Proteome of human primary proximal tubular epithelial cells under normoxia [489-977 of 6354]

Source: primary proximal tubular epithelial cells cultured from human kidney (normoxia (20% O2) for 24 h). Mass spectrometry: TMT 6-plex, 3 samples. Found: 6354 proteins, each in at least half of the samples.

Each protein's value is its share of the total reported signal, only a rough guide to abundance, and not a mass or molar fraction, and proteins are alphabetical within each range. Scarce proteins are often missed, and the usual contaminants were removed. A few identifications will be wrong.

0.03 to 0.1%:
- AARS1 Alanine--tRNA ligase, cytoplasmic
- ABCC3 ATP-binding cassette sub-family C member 3
- ACOT9 Acyl-coenzyme A thioesterase 9, mitochondrial
- ACOX1 Peroxisomal acyl-coenzyme A oxidase 1
- ACSF2 Medium-chain acyl-CoA ligase ACSF2, mitochondrial
- ACTR3 Actin-related protein 3
- AGK Acylglycerol kinase, mitochondrial
- AGRN Agrin
- AKR1B1 Aldo-keto reductase family 1 member B1
- ALDH2 Aldehyde dehydrogenase, mitochondrial
- ALDH4A1 Delta-1-pyrroline-5-carboxylate dehydrogenase, mitochondrial
- ALDH6A1 Methylmalonate-semialdehyde/malonate-semialdehyde dehydrogenase [acylating], mitochondrial
- ALDH9A1 4-trimethylaminobutyraldehyde dehydrogenase
- ANO10 Anoctamin-10
- AP2A2 AP-2 complex subunit alpha-2
- APOL2 Apolipoprotein L2
- ARL6IP5 PRA1 family protein 3
- ASAH1 Acid ceramidase
- ATP13A1 Endoplasmic reticulum transmembrane helix translocase
- ATP1B1 Sodium/potassium-transporting ATPase subunit beta-1
- ATP1B3 Sodium/potassium-transporting ATPase subunit beta-3
- ATP2B1 Plasma membrane calcium-transporting ATPase 1
- ATP2C1 Calcium-transporting ATPase type 2C member 1
- ATP5ME ATP synthase F(0) complex subunit e, mitochondrial
- ATP5MG ATP synthase F(0) complex subunit g, mitochondrial
- ATP6V0A1 V-type proton ATPase 116 kDa subunit a 1
- ATP6V0D1 V-type proton ATPase subunit d 1
- BCL2L2 Bcl-2-like protein 2
- CAND1 Cullin-associated NEDD8-dissociated protein 1
- CAPN1 Calpain-1 catalytic subunit
- CAPZB Capping protein (Actin filament) muscle Z-line, beta, isoform CRA_d
- CARS2 Probable cysteine--tRNA ligase, mitochondrial
- CASK Peripheral plasma membrane protein CASK
- CCAR1 Cell division cycle and apoptosis regulator protein 1
- CCT4 T-complex protein 1 subunit delta
- CCT7 T-complex protein 1 subunit eta
- CD151 CD151 antigen
- CD44 CD44 antigen
- CD63 CD63 antigen
- CD9 Tetraspanin
- CDC42BPB Serine/threonine-protein kinase MRCK beta
- CDK5RAP3 CDK5 regulatory subunit-associated protein 3
- CEBPZ CCAAT/enhancer-binding protein zeta
- CHD2 Chromodomain-helicase-DNA-binding protein 2
- CKAP5 Cytoskeleton-associated protein 5
- CLIC1 Chloride intracellular channel protein 1
- CLPX ATP-dependent clpX-like chaperone, mitochondrial
- CLTA Clathrin light chain A
- COX5A Cytochrome c oxidase subunit 5A, mitochondrial
- COX6B1 Cytochrome c oxidase subunit 6B1
- COX6C Cytochrome c oxidase subunit 6C
- CPS1 Carbamoyl-phosphate synthase [ammonia], mitochondrial
- CPT1A Carnitine O-palmitoyltransferase 1, liver isoform
- CPT2 Carnitine O-palmitoyltransferase 2, mitochondrial
- CRTAP Cartilage-associated protein
- CTSA Carboxypeptidase
- CYCS Cytochrome c
- DAP3 Small ribosomal subunit protein mS29
- DARS1 Aspartate--tRNA ligase, cytoplasmic
- DARS2 Aspartate--tRNA ligase, mitochondrial
- DBT Lipoamide acyltransferase component of branched-chain alpha-keto acid dehydrogenase complex, mitochondrial
- DDB1 DNA damage-binding protein 1
- DDX1 ATP-dependent RNA helicase DDX1
- DDX23 Probable ATP-dependent RNA helicase DDX23
- DGLUCY D-glutamate cyclase, mitochondrial
- DKC1 H/ACA ribonucleoprotein complex subunit DKC1
- DLG1 Disks large homolog 1
- DNAJC3 DnaJ homolog subfamily C member 3
- DSG2 Desmoglein-2
- EBNA1BP2 EBNA1 binding protein 2, isoform CRA_d
- ECE1 Endothelin-converting enzyme 1
- ECI1 Enoyl-CoA delta isomerase 1, mitochondrial
- ECI2 Enoyl-CoA delta isomerase 2
- EEF1G Elongation factor 1-gamma
- EHHADH Peroxisomal bifunctional enzyme
- EIF3A Eukaryotic translation initiation factor 3 subunit A
- EIF4G1 Eukaryotic translation initiation factor 4 gamma 1
- EIF5A Eukaryotic translation initiation factor 5A-1
- ELAVL1 ELAV-like protein 1
- EMD Emerin
- ERAP1 Endoplasmic reticulum aminopeptidase 1
- ERBIN Erbin
- ERGIC1 Endoplasmic reticulum-Golgi intermediate compartment protein 1
- ERLIN1 Erlin-1
- ERO1A ERO1-like protein alpha
- ERP44 Endoplasmic reticulum resident protein 44
- ESYT2 Extended synaptotagmin-2
- FAHD1 Oxaloacetate tautomerase FAHD1, mitochondrial
- FAM120A Constitutive coactivator of PPAR-gamma-like protein 1
- FAM162A Protein FAM162A
- FARP1 FERM, ARHGEF and pleckstrin domain-containing protein 1
- FASN Fatty acid synthase
- FKBP9 Peptidyl-prolyl cis-trans isomerase FKBP9
- FNDC3B Fibronectin type III domain-containing protein 3B
- FTH1 Ferritin heavy chain
- FTSJ3 pre-rRNA 2'-O-ribose RNA methyltransferase FTSJ3
- FUBP1 Far upstream element-binding protein 1
- FUBP3 Far upstream element-binding protein 3
- FUS RNA-binding protein FUS
- FXR1 RNA-binding protein FXR1
- G6PD Glucose-6-phosphate 1-dehydrogenase
- GALNT7 N-acetylgalactosaminyltransferase 7
- GBA1 Lysosomal acid glucosylceramidase
- GDI2 Rab GDP dissociation inhibitor beta
- GGT1 Glutathione hydrolase 1 proenzyme
- GNA11 Guanine nucleotide-binding protein subunit alpha-11
- GNAS Guanine nucleotide-binding protein G(s) subunit alpha isoforms short
- GNS N-acetylglucosamine-6-sulfatase
- GOLIM4 Golgi integral membrane protein 4
- GPI Glucose-6-phosphate isomerase
- GRPEL1 GrpE protein homolog 1, mitochondrial
- GTPBP4 GTP-binding protein 4
- H1-2 Histone H1.2
- HACD3 Very-long-chain (3R)-3-hydroxyacyl-CoA dehydratase 3
- HDLBP Vigilin
- HEXA Beta-hexosaminidase
- HIBADH 3-hydroxyisobutyrate dehydrogenase, mitochondrial
- HIBCH 3-hydroxyisobutyryl-CoA hydrolase, mitochondrial
- HMGA2 High mobility group protein HMGI-C
- HMGB1 High mobility group protein B1
- HMGN2 Non-histone chromosomal protein HMG-17
- HMOX1 Heme oxygenase 1
- HMOX2 Heme oxygenase 2
- HNRNPF Heterogeneous nuclear ribonucleoprotein F
- HP1BP3 Heterochromatin protein 1-binding protein 3
- HSD17B12 Very-long-chain 3-oxoacyl-CoA reductase
- IARS1 Isoleucine--tRNA ligase, cytoplasmic
- IDH3B Isocitrate dehydrogenase 3 (NAD+) beta, isoform CRA_d
- IGF2BP2 Insulin-like growth factor 2 mRNA-binding protein 2
- IGFBP7 Insulin-like growth factor-binding protein 7
- ITGA1 Integrin alpha-1
- IVD Isovaleryl-CoA dehydrogenase, mitochondrial
- JAK1 Tyrosine-protein kinase JAK1
- KARS1 Lysine--tRNA ligase
- KPNB1 Importin subunit beta-1
- L7N2F9 V-SNARE coiled-coil homology domain-containing protein
- LACTB Serine beta-lactamase-like protein LACTB, mitochondrial
- LAMP1 Lysosome-associated membrane glycoprotein 1
- LAMP2 Lysosome-associated membrane glycoprotein 2
- LARS1 Leucine--tRNA ligase, cytoplasmic
- LARS2 Leucine--tRNA ligase, mitochondrial
- LGALS3 Galectin-3
- LNPEP Leucyl-cystinyl aminopeptidase
- LOXL2 Lysyl oxidase homolog 2
- LSS Lanosterol synthase
- MACROH2A2 Core histone macro-H2A.2
- MAOA Amine oxidase [flavin-containing] A
- MARCKS Myristoylated alanine-rich C-kinase substrate
- MCCC2 Methylcrotonoyl-CoA carboxylase beta chain, mitochondrial
- MDH1 Malate dehydrogenase, cytoplasmic
- MICOS13 MICOS complex subunit MIC13
- MMP14 Matrix metalloproteinase-14
- MMUT Methylmalonyl-CoA mutase, mitochondrial
- MPRIP Myosin phosphatase Rho-interacting protein
- MRPL11 Large ribosomal subunit protein uL11m
- MRPS27 Small ribosomal subunit protein mS27
- MRPS9 Small ribosomal subunit protein uS9m
- MRTO4 mRNA turnover protein 4 homolog
- MT-CO2 Cytochrome c oxidase subunit 2
- MTCH2 Mitochondrial carrier homolog 2
- MTHFD1 C-1-tetrahydrofolate synthase, cytoplasmic
- MYBBP1A Myb-binding protein 1A
- MYO1E Unconventional myosin-Ie
- MYO6 Unconventional myosin-VI
- NAT10 RNA cytidine acetyltransferase
- NCKAP1 Nck-associated protein 1
- NCLN BOS complex subunit NCLN
- NDUFA10 NADH dehydrogenase [ubiquinone] 1 alpha subcomplex subunit 10, mitochondrial
- NDUFAF2 NADH dehydrogenase [ubiquinone] 1 alpha subcomplex assembly factor 2
- NDUFS3 NADH dehydrogenase [ubiquinone] iron-sulfur protein 3, mitochondrial
- NEXN Nexilin
- NLN Neurolysin, mitochondrial
- NNMT Nicotinamide N-methyltransferase
- NOC3L Nucleolar complex protein 3 homolog
- NOP2 28S rRNA (cytosine(4447)-C(5))-methyltransferase
- NPC1 NPC intracellular cholesterol transporter 1
- NUCB1 Nucleobindin-1
- NUP155 Nuclear pore complex protein Nup155
- NUP98 Nuclear pore complex protein Nup98-Nup96
- OCIAD2 OCIA domain-containing protein 2
- P3H1 Prolyl 3-hydroxylase 1
- P3H2 Prolyl 3-hydroxylase 2
- PBXIP1 Pre-B-cell leukemia transcription factor-interacting protein 1
- PC Pyruvate carboxylase, mitochondrial
- PCCA Propionyl-CoA carboxylase alpha chain, mitochondrial
- PCCB Propionyl-CoA carboxylase beta chain, mitochondrial
- PDHX Pyruvate dehydrogenase protein X component, mitochondrial
- PDPR Pyruvate dehydrogenase phosphatase regulatory subunit, mitochondrial
- PFN1 Profilin-1
- PGAM1 Phosphoglycerate mutase 1
- PGRMC1 Membrane-associated progesterone receptor component 1
- PGRMC2 Membrane-associated progesterone receptor component 2
- PHGDH D-3-phosphoglycerate dehydrogenase
- PLOD3 Multifunctional procollagen lysine hydroxylase and glycosyltransferase LH3
- PLS3 Plastin-3
- PMPCA Mitochondrial-processing peptidase subunit alpha
- PMPCB Mitochondrial-processing peptidase subunit beta
- PON2 Serum paraoxonase/arylesterase 2
- POR NADPH--cytochrome P450 reductase
- PPA2 Inorganic pyrophosphatase 2, mitochondrial
- PPL Periplakin
- PRDX5 Peroxiredoxin-5, mitochondrial
- PRP4K Serine/threonine-protein kinase PRP4 homolog
- PRPF40A Pre-mRNA-processing factor 40 homolog A
- PSMD2 26S proteasome non-ATPase regulatory subunit 2
- PTBP1 Polypyrimidine tract-binding protein 1
- PTCD3 Small ribosomal subunit protein mS39
- PTGES2 Prostaglandin E synthase 2
- PTK7 Inactive tyrosine-protein kinase 7
- PTPN1 Tyrosine-protein phosphatase non-receptor type 1
- PYCR1 Pyrroline-5-carboxylate reductase 1, mitochondrial
- RAB13 Ras-related protein Rab-13
- RAB14 Ras-related protein Rab-14
- RAB32 Ras-related protein Rab-32
- RAB8A Ras-related protein Rab-8A
- RACK1 Small ribosomal subunit protein RACK1
- RAN GTP-binding nuclear protein Ran
- RAP1B Ras-related protein Rap-1b
- RARS1 Arginine--tRNA ligase, cytoplasmic
- RBM25 RNA-binding protein 25
- RBM28 RNA-binding protein 28
- RCN1 Reticulocalbin-1
- RDX Radixin
- RETSAT All-trans-retinol 13,14-reductase
- RPL10 Large ribosomal subunit protein uL16
- RPL12 Large ribosomal subunit protein uL11
- RPL13A Large ribosomal subunit protein uL13
- RPL21 Large ribosomal subunit protein eL21
- RPL23 Large ribosomal subunit protein uL14
- RPL34 Large ribosomal subunit protein eL34
- RPL7A Large ribosomal subunit protein eL8
- RPL8 Large ribosomal subunit protein uL2
- RPL9 Large ribosomal subunit protein uL6
- RPLP2 Large ribosomal subunit protein P2
- RPS11 Small ribosomal subunit protein uS17
- RPS16 Small ribosomal subunit protein uS9
- RPS19 Small ribosomal subunit protein eS19
- RPS4X Small ribosomal subunit protein eS4, X isoform
- RRAS Ras-related protein R-Ras
- RRAS2 Ras-related protein R-Ras2
- RRP12 RRP12-like protein
- RSF1 Remodeling and spacing factor 1
- SACM1L Phosphatidylinositol-3-phosphatase SAC1
- SAP18 Histone deacetylase complex subunit SAP18
- SCFD1 Sec1 family domain-containing protein 1
- SCRIB Protein scribble homolog
- SDF4 45 kDa calcium-binding protein
- SDHB Succinate dehydrogenase [ubiquinone] iron-sulfur subunit, mitochondrial
- SERBP1 SERPINE1 mRNA-binding protein 1
- SF3A1 Splicing factor 3A subunit 1
- SFXN3 Sideroflexin-3
- SH3BP4 SH3 domain-binding protein 4
- SLC2A1 Solute carrier family 2, facilitated glucose transporter member 1
- SLC3A2 Amino acid transporter heavy chain SLC3A2
- SLTM SAFB-like transcription modulator
- SMU1 WD40 repeat-containing protein SMU1
- SNRPA U1 small nuclear ribonucleoprotein A
- SNRPD2 Small nuclear ribonucleoprotein Sm D2
- SPCS2 Signal peptidase complex subunit 2
- SRPRB Signal recognition particle receptor subunit beta
- SRRT Serrate RNA effector molecule homolog
- SRSF6 Serine/arginine-rich splicing factor 6
- SRSF9 Serine/arginine-rich splicing factor 9
- SSB Lupus La protein
- SSBP1 Single-stranded DNA-binding protein, mitochondrial
- STOM Stomatin
- STT3B Dolichyl-diphosphooligosaccharide--protein glycosyltransferase subunit STT3B
- SUN1 SUN domain-containing protein 1
- SUN2 SUN domain-containing protein 2
- TAGLN2 Transgelin-2
- TALDO1 Transaldolase
- TBL2 Transducin beta-like protein 2
- TCIRG1 V-type proton ATPase 116 kDa subunit a 3
- TCP1 T-complex protein 1 subunit alpha
- TECR Very-long-chain enoyl-CoA reductase
- THOC2 THO complex subunit 2
- TM9SF2 Transmembrane 9 superfamily member 2
- TM9SF3 Transmembrane 9 superfamily member 3
- TMED9 Transmembrane emp24 domain-containing protein 9
- TMEM214 Transmembrane protein 214
- TMPO Lamina-associated polypeptide 2, isoforms beta/gamma
- TPM3 Tropomyosin alpha-3 chain
- TRIP11 Thyroid receptor-interacting protein 11
- TRMT10C tRNA methyltransferase 10 homolog C
- TUBB6 Tubulin beta-6 chain
- TXNDC5 Thioredoxin domain-containing protein 5
- U2AF2 Splicing factor U2AF 65 kDa subunit
- UGT1A6 UDP-glucuronosyltransferase 1A6
- UQCRB Cytochrome b-c1 complex subunit 7
- UQCRFS1 Cytochrome b-c1 complex subunit Rieske, mitochondrial
- VAPB Vesicle-associated membrane protein-associated protein B/C
- YARS1 Tyrosine--tRNA ligase, cytoplasmic
- ZMPSTE24 CAAX prenyl protease 1 homolog

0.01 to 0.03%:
- AARS2 Alanine--tRNA ligase, mitochondrial
- ABCF1 ATP-binding cassette sub-family F member 1
- ABHD10 Palmitoyl-protein thioesterase ABHD10, mitochondrial
- ACAA1 3-ketoacyl-CoA thiolase, peroxisomal
- ADH5 Alcohol dehydrogenase class-3
- AHNAK2 Protein AHNAK2
- ALYREF THO complex subunit 4
- ANXA11 Annexin A11
- AP1G1 AP-1 complex subunit gamma-1
- AP3B1 AP-3 complex subunit beta-1
- APEH Acylamino-acid-releasing enzyme
- AQR RNA helicase aquarius
- ARL8A ADP-ribosylation factor-like protein 8A
- ARL8B ADP-ribosylation factor-like protein 8B
- ARPC2 Actin-related protein 2/3 complex subunit 2
- ATIC Bifunctional purine biosynthesis protein ATIC
- ATP5IF1 ATPase inhibitor, mitochondrial
- ATP6V1B2 V-type proton ATPase subunit B, brain isoform
- ATP6V1E1 V-type proton ATPase subunit E 1
- BANF1 Barrier-to-autointegration factor
- BCAT2 Branched-chain-amino-acid aminotransferase, mitochondrial
- BPNT2 Golgi-resident adenosine 3',5'-bisphosphate 3'-phosphatase
- CAPN2 Calpain-2 catalytic subunit
- CBX1 Chromobox protein homolog 1
- CDH6 Cadherin-6
- CHTOP Chromatin target of PRMT1 protein
- COL7A1 Collagen alpha-1(VII) chain
- COPB1 Coatomer subunit beta
- COPG1 Coatomer subunit gamma-1
- COX7A2L Cytochrome c oxidase subunit 7A2-like, mitochondrial
- CPOX Oxygen-dependent coproporphyrinogen-III oxidase, mitochondrial
- CPSF1 Cleavage and polyadenylation specificity factor subunit 1
- CPSF6 Cleavage and polyadenylation specificity factor subunit 6
- CRYAB Alpha-crystallin B chain
- CTAGE5 cTAGE family member 5
- CYB5B Cytochrome b5 type B
- CYB5R1 NADH-cytochrome b5 reductase 1
- CYP27A1 Sterol 26-hydroxylase, mitochondrial
- DCTN1 Dynactin subunit 1
- DDX50 ATP-dependent RNA helicase DDX50
- DEK Protein DEK
- DNAJC10 DnaJ homolog subfamily C member 10
- DNM2 Dynamin-2
- EIF2S1 Eukaryotic translation initiation factor 2 subunit 1
- EIF3C Eukaryotic translation initiation factor 3 subunit C
- EPHB2 Ephrin type-B receptor 2
- ERH Enhancer of rudimentary homolog
- ERMP1 Endoplasmic reticulum metallopeptidase 1
- ETFDH Electron transfer flavoprotein-ubiquinone oxidoreductase, mitochondrial
- FAM3C Protein FAM3C
- FDXR NADPH:adrenodoxin oxidoreductase, mitochondrial
- FHL2 Four and a half LIM domains protein 2
- FKBP8 Peptidyl-prolyl cis-trans isomerase FKBP8
- FLNC Filamin-C
- FMNL2 Formin-like protein 2
- FNDC3A Fibronectin type-III domain-containing protein 3A
- GALNT14 Polypeptide N-acetylgalactosaminyltransferase 14
- GATD3 Glutamine amidotransferase-like class 1 domain-containing protein 3, mitochondrial
- GGH Gamma-glutamyl hydrolase
- GNPAT Dihydroxyacetone phosphate acyltransferase
- GOLGA2 Golgin subfamily A member 2
- GOLGA4 Golgin subfamily A member 4
- GOLM1 Golgi membrane protein 1
- H0YHG0 DnaJ homolog subfamily C member 14
- HMGN1 Non-histone chromosomal protein HMG-14
- HNRNPA0 Heterogeneous nuclear ribonucleoprotein A0
- HPCAL1 Hippocalcin-like protein 1
- IGF2BP3 Insulin-like growth factor 2 mRNA-binding protein 3
- ILVBL 2-hydroxyacyl-CoA lyase 2
- ITPR2 Inositol 1,4,5-trisphosphate-gated calcium channel ITPR2
- LEMD2 LEM domain-containing protein 2
- LIMA1 LIM domain and actin-binding protein 1
- LUC7L2 Putative RNA-binding protein Luc7-like 2
- LUC7L3 Cisplatin resistance-associated overexpressed protein, isoform CRA_b
- MAOB Amine oxidase [flavin-containing] B
- MARS1 Methionine--tRNA ligase, cytoplasmic
- MCU Calcium uniporter protein, mitochondrial
- MRPL1 Large ribosomal subunit protein uL1m
- MRPL15 Large ribosomal subunit protein uL15m
- MRPL3 39S ribosomal protein L3, mitochondrial
- MRPL37 Large ribosomal subunit protein mL37
- MRPL39 Large ribosomal subunit protein mL39
- MRPL9 Large ribosomal subunit protein bL9m
- MRPS23 Small ribosomal subunit protein mS23
- MRPS5 Small ribosomal subunit protein uS5m
- MTREX Exosome RNA helicase MTR4
- MYL6 Myosin light polypeptide 6
- NAA15 N-alpha-acetyltransferase 15, NatA auxiliary subunit
- NARS1 Asparagine--tRNA ligase, cytoplasmic
- NCSTN Nicastrin
- NDUFA4 Cytochrome c oxidase subunit NDUFA4
- NDUFA9 NADH dehydrogenase [ubiquinone] 1 alpha subcomplex subunit 9, mitochondrial
- NDUFAF4 NADH dehydrogenase [ubiquinone] 1 alpha subcomplex assembly factor 4
- NF2 Merlin
- NIBAN2 Protein Niban 2
- NOC2L Nucleolar complex protein 2 homolog
- NRP1 Neuropilin-1
- NUCB2 Nucleobindin 2, isoform CRA_b
- NUDT21 Cleavage and polyadenylation specificity factor subunit 5
- NUP133 Nuclear pore complex protein Nup133
- NUP210 Nuclear pore membrane glycoprotein 210
- OAT Ornithine aminotransferase, mitochondrial
- OSBPL8 Oxysterol-binding protein-related protein 8
- OXA1L Mitochondrial inner membrane protein OXA1L
- PACSIN2 Protein kinase C and casein kinase substrate in neurons protein 2
- PAICS Bifunctional phosphoribosylaminoimidazole carboxylase/phosphoribosylaminoimidazole succinocarboxamide synthetase
- PARK7 Parkinson disease protein 7
- PDIA5 Protein disulfide-isomerase A5
- PDLIM1 PDZ and LIM domain protein 1
- PDLIM7 PDZ and LIM domain protein 7
- PES1 Pescadillo homolog
- PGAM5 Serine/threonine-protein phosphatase PGAM5, mitochondrial
- PI4K2A Phosphatidylinositol 4-kinase type 2-alpha
- PICALM Phosphatidylinositol-binding clathrin assembly protein
- PLBD2 Putative phospholipase B-like 2
- PLGRKT Plasminogen receptor (KT)
- PNN Pinin
- POLDIP2 Polymerase delta-interacting protein 2
- PRKCA Protein kinase C alpha type
- PRPF19 Pre-mRNA-processing factor 19
- PRXL2A Peroxiredoxin-like 2A
- PSMC1 26S proteasome regulatory subunit 4
- PSMD3 26S proteasome non-ATPase regulatory subunit 3
- PSPC1 Paraspeckle component 1
- PTPRF Receptor-type tyrosine-protein phosphatase F
- PUF60 Poly(U)-binding-splicing factor PUF60
- PUM3 Pumilio homolog 3
- PYGL Glycogen phosphorylase, liver form
- QARS1 Glutamine--tRNA ligase
- RAB18 Ras-related protein Rab-18
- RAC1 Ras-related C3 botulinum toxin substrate 1
- RANBP2 E3 SUMO-protein ligase RanBP2
- RBM12B RNA-binding protein 12B
- RBM39 RNA-binding protein 39
- RBM8A RNA-binding protein 8A
- RCC1 Regulator of chromosome condensation
- RHOC Rho-related GTP-binding protein RhoC
- RMDN1 Regulator of microtubule dynamics protein 1
- RNASET2 Ribonuclease T2
- RPL11 Large ribosomal subunit protein uL5
- RPL14 Large ribosomal subunit protein eL14
- RPL15 Large ribosomal subunit protein eL15
- RPL19 Large ribosomal subunit protein eL19
- RPL24 Large ribosomal subunit protein eL24
- RPL26 Large ribosomal subunit protein uL24
- RPL30 Large ribosomal subunit protein eL30
- RPL35A Large ribosomal subunit protein eL33
- RPS15A Small ribosomal subunit protein uS8
- RPS20 Small ribosomal subunit protein uS10
- RPS5 Small ribosomal subunit protein uS7
- RTCB RNA-splicing ligase RtcB homolog
- RUVBL2 RuvB-like 2
- S100A11 Protein S100-A11
- S100A13 Protein S100-A13
- SAFB2 Scaffold attachment factor B2
- SARS2 Serine--tRNA ligase, mitochondrial
- SCIN Scinderin
- SEC11A Signal peptidase complex catalytic subunit SEC11A
- SEC23IP SEC23-interacting protein
- SERPINB6 Serpin B6
- SFXN1 Sideroflexin-1
- SGPL1 Sphingosine-1-phosphate lyase 1
- SLC16A3 Monocarboxylate transporter 4
- SLC25A1 Tricarboxylate transport protein, mitochondrial
- SMARCA4 SWI/SNF-related matrix-associated actin-dependent regulator of chromatin subfamily A member 4
- SMARCC2 SWI/SNF complex subunit SMARCC2
- SMPD4 Sphingomyelin phosphodiesterase 4
- SNAP23 Synaptosomal-associated protein 23
- SNRPB Small nuclear ribonucleoprotein-associated proteins B and B'
- SPG7 Mitochondrial inner membrane m-AAA protease component paraplegin
- SPTLC2 Serine palmitoyltransferase 2
- SRP14 Signal recognition particle 14 kDa protein
- SRSF10 Serine/arginine-rich splicing factor 10
- SRSF7 Serine/arginine-rich splicing factor 7
- SSR4 Translocon-associated protein subunit delta
- STIM1 Stromal interaction molecule 1
- STMN1 Stathmin
- STX7 Syntaxin-7
- STXBP3 Syntaxin-binding protein 3
- SUB1 Activated RNA polymerase II transcriptional coactivator p15
- SUCLG1 Succinate--CoA ligase [ADP/GDP-forming] subunit alpha, mitochondrial
- TBRG4 FAST kinase domain-containing protein 4
- TCERG1 Transcription elongation regulator 1
- TICAM2 TIR domain-containing adapter molecule 2
- TMOD3 Tropomodulin-3
- TMTC3 Protein O-mannosyl-transferase TMTC3
- TMX3 Protein disulfide-isomerase TMX3
- TRA2A Transformer-2 protein homolog alpha
- TSFM Elongation factor Ts, mitochondrial
- UBR4 E3 ubiquitin-protein ligase UBR4
- UTP20 Small subunit processome component 20 homolog
- WDR3 WD repeat-containing protein 3
- WDR36 WD repeat-containing protein 36
- YBX1 Y-box-binding protein 1
- YES1 Tyrosine-protein kinase Yes
- YWHAQ 14-3-3 protein theta